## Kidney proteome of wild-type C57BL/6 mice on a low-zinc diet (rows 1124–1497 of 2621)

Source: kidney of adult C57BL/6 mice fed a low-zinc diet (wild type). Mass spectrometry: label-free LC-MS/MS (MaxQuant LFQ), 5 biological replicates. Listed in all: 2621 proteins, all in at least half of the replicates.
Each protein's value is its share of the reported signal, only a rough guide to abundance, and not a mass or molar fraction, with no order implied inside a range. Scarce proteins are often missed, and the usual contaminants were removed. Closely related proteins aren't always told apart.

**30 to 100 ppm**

| gene name | accession |
| --- | --- |
| Aaas | P58742 |
| Abhd11 | Q8K4F5 |
| Abhd16a | Q9Z1Q2 |
| Acad12 | D3Z7X0 |
| Acat2 | Q8CAY6 |
| Acin1 | Q9JIX8 |
| Adck1 | Q9D0L4 |
| Agps | Q8C0I1 |
| Akr1b10 | G5E895 |
| Alad | P10518 |
| Alcam | Q61490 |
| Alg2 | Q9DBE8 |
| Ank2 | Q8C8R3 |
| Ano6 | Q6P9J9 |
| Anxa7 | Q07076 |
| Aoc3 | O70423 |
| Ap1m1 | P35585 |
| Ap2s1 | P62743 |
| Apeh | Q8R146 |
| Apoa4 | P06728 |
| Arl6ip5 | Q8R5J9 |
| Arl8b | Q9CQW2 |
| Armc1 | Q9D7A8 |
| Arpc1b | Q9WV32 |
| Arpc5l | Q9D898 |
| Arvcf | P98203 |
| Asah1 | Q9WV54 |
| Atox1 | O08997 |
| Atp2b4 | Q6Q477 |
| Atp6v0a1 | Q9Z1G4 |
| Baiap2 | Q8BKX1 |
| Bcl2l13 | P59017 |
| Bdh2 | Q8JZV9 |
| Ca3 | P16015 |
| Camk2d | Q6PHZ2 |
| Cand1 | Q6ZQ38 |
| Capg | P24452 |
| Casr | Q9QY96 |
| Cavin2 | Q63918 |
| Ccdc47 | Q9D024 |
| Ccdc90b | Q8C3X2 |
| Cd47 | Q61735 |
| Cd82 | P40237 |
| Cda | P56389 |
| Cdc42bpb | Q7TT50 |
| Cdh2 | P15116 |
| Celf1 | P28659 |
| Cenpv | Q9CXS4 |
| Cgn | P59242 |
| Clcnkb | Q9WUB6 |
| Clint1 | Q99KN9 |
| Clpp | O88696 |
| Cmas | Q99KK2 |
| Cmpk1 | Q9DBP5 |
| Cnn3 | Q9DAW9 |
| Cnpy2 | Q9QXT0 |
| Comtd1 | Q8BIG7 |
| Copb1 | Q9JIF7 |
| Copb2 | O55029 |
| Cope | O89079 |
| Coq7 | P97478 |
| Cox15 | Q8BJ03 |
| Cox6a1 | P43024 |
| Cox7a2 | P48771 |
| Cp | Q61147 |
| Cpsf2 | O35218 |
| Cpsf3 | Q9QXK7 |
| Cr1l | Q64735 |
| Csad | Q9DBE0 |
| Csnk2b | P67871 |
| Cstf1 | Q99LC2 |
| Ctbp2 | P56546 |
| Ctsb | P10605 |
| Ctsh | P49935 |
| Cyb5r1 | Q9DB73 |
| Cyp2a4 | P15392 |
| Cyp2j11 | Q3UNV2 |
| Dap3 | Q9ER88 |
| Dazap1 | Q9JII5 |
| Ddt | O35215 |
| Ddx46 | Q569Z5 |
| Dhtkd1 | A2ATU0 |
| Dmtn | Q9WV69 |
| Dnaja1 | P63037 |
| Dpm1 | O70152 |
| Dst | Q91ZU6 |
| Dstn | Q9R0P5 |
| Dynll1 | P63168 |
| Dynll2 | Q9D0M5 |
| Ecsit | Q9QZH6 |
| Eef1b | O70251 |
| Eef1g | Q9D8N0 |
| Ehd4 | Q9EQP2 |
| Eif2s1 | Q6ZWX6 |
| Eif2s2 | Q99L45 |
| Eif3a | P23116 |
| Eipr1 | Q8K0G5 |
| Emc2 | Q9CRD2 |
| Emc7 | Q9EP72 |
| Endod1 | Q8C522 |
| Enpp1 | P06802 |
| Epb41l1 | Q9Z2H5 |
| Eps15l1 | Q60902 |
| Ergic1 | Q9DC16 |
| Erlin1 | Q91X78 |
| Esyt2 | Q3TZZ7 |
| F11r | O88792 |
| Fabp3 | P11404 |
| FAM120A | Q6A0A9 |
| Farp1 | F8VPU2 |
| Farsb | Q9WUA2 |
| Fga | E9PV24 |
| Fgg | Q8VCM7 |
| Fhl2 | O70433 |
| Fkbp2 | P45878 |
| Flot1 | O08917 |
| Flot2 | Q60634 |
| Fmo5 | P97872 |
| Fth1 | P09528 |
| Fundc2 | Q9D6K8 |
| Gas2 | P11862 |
| Gclc | P97494 |
| Gcsh | Q91WK5 |
| Get3 | O54984 |
| Glo1 | Q9CPU0 |
| Glod4 | Q9CPV4 |
| Glrx5 | Q80Y14 |
| Glul | P15105 |
| Gnai1 | B2RSH2 |
| Gpm6a | P35802 |
| Grn | P28798 |
| Gss | P51855 |
| Gstm5 | P48774 |
| Gstt1 | Q64471 |
| Gtf2i | Q9ESZ8 |
| H1-1 | P43275 |
| H2-D1/H2-L | P01899 |
| H2ax | P27661 |
| Hacd3 | Q8K2C9 |
| Hcfc1 | Q61191 |
| Hdac1 | O09106 |
| Hdac2 | P70288 |
| Hint1 | P70349 |
| Hmox2 | O70252 |
| Hnrnph3 | D3YWT1 |
| Hnrnpll | Q921F4 |
| Hsd11b1 | P50172 |
| Hsph1 | Q61699 |
| Htra2 | Q9JIY5 |
| Icam1 | P13597 |
| Ighm | P01872 |
| Ik | Q9Z1M8 |
| Ilvbl | Q8BU33 |
| Ints1 | Q6P4S8 |
| Irgm1 | Q60766 |
| Itgb6 | Q9Z0T9 |
| Itprid2 | Q922B9 |
| Iyd | Q9DCX8 |
| Kif5b | Q61768 |
| Klhdc7a | A2APT9 |
| Kpna6 | O35345 |
| Lamp2 | P17047 |
| Lgals3 | P16110 |
| Lgmn | O89017 |
| Lin7c | O88952 |
| Llgl2 | Q3TJ91 |
| Lpcat3 | Q91V01 |
| Lpp | Q8BFW7 |
| Lsm2 | O35900 |
| Luc7l3 | Q5SUF2 |
| M6pr | P24668 |
| Macrod1 | Q922B1 |
| Magoh/Magohb | P61327 |
| Man2a1 | P27046 |
| Mcee | Q9D1I5 |
| Mcu | Q3UMR5 |
| Me3 | Q8BMF3 |
| Mfsd4b5 | E9PYY6 |
| Miox | Q9QXN5 |
| Mpp7 | Q8BVD5 |
| Mpv17l | Q99MS3 |
| Mrpl10 | Q3TBW2 |
| Mrpl12 | Q9DB15 |
| Mrpl37 | Q921S7 |
| Mrpl46 | Q9EQI8 |
| Mrps22 | Q9CXW2 |
| Mrrf | Q9D6S7 |
| Msi2 | Q920Q6 |
| Mta2 | Q9R190 |
| Myh11 | O08638 |
| Naca | Q60817 |
| Nampt | Q99KQ4 |
| Nat8f3/Nat8f7 | Q9JIY8 |
| Naxe | Q8K4Z3 |
| Ncbp1 | Q3UYV9 |
| Nccrp1 | G3X9C2 |
| Nckap1 | P28660 |
| Ncoa5 | Q91W39 |
| Ndufb1 | P0DN34 |
| Nectin2 | P32507 |
| Nes | Q6P5H2 |
| Nhp2 | Q9CRB2 |
| Nme3 | Q9WV85 |
| Nphs1 | Q9QZS7 |
| Nptn | P97300 |
| Nsdhl | Q9R1J0 |
| Nucb1 | Q02819 |
| Nup188 | Q6ZQH8 |
| Nup37 | Q9CWU9 |
| Nup54 | Q8BTS4 |
| Nup62 | Q63850 |
| Nup85 | Q8R480 |
| Nup88 | Q8CEC0 |
| Ogdhl | B2RXT3 |
| Oplah | Q8K010 |
| Oxsm | Q9D404 |
| Pabpn1 | Q8CCS6 |
| Pacsin2 | Q9WVE8 |
| Pacsin3 | Q99JB8 |
| Paics | Q9DCL9 |
| Pals1 | Q9JLB2 |
| Pals2 | Q9JLB0 |
| Parva | Q9EPC1 |
| Patj | Q63ZW7 |
| Pbld1 | Q9DCG6 |
| Pcbd1 | P61458 |
| Pdcd6ip | Q9WU78 |
| Pdxk | Q8K183 |
| Pdzk1ip1 | Q9CQH0 |
| Pecam1 | Q08481 |
| Pelp1 | Q9DBD5 |
| Pfn1 | P62962 |
| Pgap1 | Q3UUQ7 |
| Pgd | Q9DCD0 |
| Pgm1 | Q9D0F9 |
| Pigs | Q6PD26 |
| Plekha6 | Q7TQG1 |
| Plpbp | Q9Z2Y8 |
| Plrg1 | Q922V4 |
| Pml | Q60953 |
| Pmpcb | Q9CXT8 |
| Poldip2 | Q91VA6 |
| Ppox | P51175 |
| Preb | Q9WUQ2 |
| Prelp | Q9JK53 |
| Prpf3 | Q922U1 |
| Prpf31 | Q8CCF0 |
| Psma4 | Q9R1P0 |
| Psma5 | Q9Z2U1 |
| Psma7 | Q9Z2U0 |
| Psmb1 | O09061 |
| Pspc1 | Q8R326 |
| Ptcd3 | Q14C51 |
| Ptgr3 | Q8BGC4 |
| Ptpra | P18052 |
| Ptprf | A2A8L5 |
| Purb | O35295 |
| Pxmp2 | P42925 |
| Rab21 | P35282 |
| Rab8a | P55258 |
| Rad21 | Q61550 |
| Rae1 | Q8C570 |
| Ralb | Q9JIW9 |
| Rapgef3 | Q8VCC8 |
| Rars2 | Q3U186 |
| Rbbp7 | Q60973 |
| Rbm14 | Q8C2Q3 |
| Rbm15 | Q0VBL3 |
| Rbm3 | O89086 |
| Rbm8a | Q9CWZ3 |
| Rcn2 | Q8BP92 |
| Rdh14 | Q9ERI6 |
| Rnh1 | Q91VI7 |
| Rpl13a | P19253 |
| Rpl18a | P62717 |
| Rpl31 | P62900 |
| Rpl35 | Q6ZWV7 |
| Rpl35a | O55142 |
| Rpl38 | Q9JJI8 |
| Rprd1b | Q9CSU0 |
| Rps21 | Q9CQR2 |
| Rps23 | P62267 |
| Rps24 | P62849 |
| Rps26 | P62855 |
| Rrbp1 | Q99PL5 |
| S100a10 | P08207 |
| Safb | D3YXK2 |
| Scfd1 | Q8BRF7 |
| Scrn2 | Q8VCA8 |
| Sdhd | Q9CXV1 |
| Sec11a | Q9R0P6 |
| Sec13 | Q9D1M0 |
| Sec61a1 | P61620 |
| Sec63 | Q8VHE0 |
| Seh1l | Q8R2U0 |
| Sema4d | O09126 |
| Septin2 | P42208 |
| Septin7 | O55131 |
| Serpina3k | P07759 |
| Serpinc1 | P32261 |
| Sf1 | Q64213 |
| Sf3b4 | Q8QZY9 |
| Sf3b6 | P59708 |
| Sh3bgrl3 | Q91VW3 |
| Slc16a1 | P53986 |
| Slc22a4 | Q9Z306 |
| Slc25a21 | Q8BZ09 |
| Slc25a35 | Q5SWT3 |
| Slc25a51 | Q5HZI9 |
| Slc27a1 | Q60714 |
| Slc2a5 | Q9WV38 |
| Slc44a1 | Q6X893 |
| Slc44a2 | Q8BY89 |
| Slc7a7 | Q9Z1K8 |
| Slirp | Q9D8T7 |
| Smarca5 | Q91ZW3 |
| Smpd4 | Q6ZPR5 |
| Snap23 | O09044 |
| Snrpc | Q62241 |
| Snw1 | Q9CSN1 |
| Son | Q9QX47 |
| Sorbs1 | Q62417 |
| Spcs2 | Q9CYN2 |
| Srrm2 | Q8BTI8 |
| Srsf11 | Q3UIX4 |
| Srsf6 | Q3TWW8 |
| Srsf9 | Q9D0B0 |
| Ssr1 | Q9CY50 |
| Ssr4 | Q62186 |
| Ssrp1 | Q08943 |
| Stag1 | Q9D3E6 |
| Stt3a | P46978 |
| Stt3b | Q3TDQ1 |
| Stx3 | Q64704 |
| Sun1 | Q9D666 |
| Synpo | Q8CC35 |
| Sypl1 | O09117 |
| Taldo1 | Q93092 |
| Tecr | Q9CY27 |
| Thoc1 | Q8R3N6 |
| Thoc5 | Q8BKT7 |
| Thoc6 | Q5U4D9 |
| Thsd7a | Q69ZU6 |
| Timm13 | P62075 |
| Tm9sf2 | P58021 |
| Tmed2 | Q9R0Q3 |
| Tmed4 | Q8R1V4 |
| Tmem201 | A2A8U2 |
| Tmem43 | Q9DBS1 |
| Tmx2 | Q9D710 |
| Tmx3 | Q8BXZ1 |
| Tnpo1 | Q8BFY9 |
| Tomm22 | Q9CPQ3 |
| Tpd52l2 | Q9CYZ2 |
| Tra2a | Q6PFR5 |
| Treh | Q9JLT2 |
| Trrap | Q80YV3 |
| Ttr | P07309 |
| Txn2 | P97493 |
| Txnrd2 | Q9JLT4 |
| Ubtf | P25976 |
| Ugt2b34 | Q8K154 |
| Uroc1 | Q8VC12 |
| Vamp3 | P63024 |
| Vat1 | Q62465 |
| Vps35 | Q9EQH3 |
| Wdr1 | O88342 |
| Xpnpep1 | Q6P1B1 |
| Xpo7 | Q9EPK7 |
| Ybx1 | P62960 |
| Yes1 | Q04736 |
| Ywhaq | P68254 |
| Znf512 | Q69Z99 |
| Znf638 | Q61464 |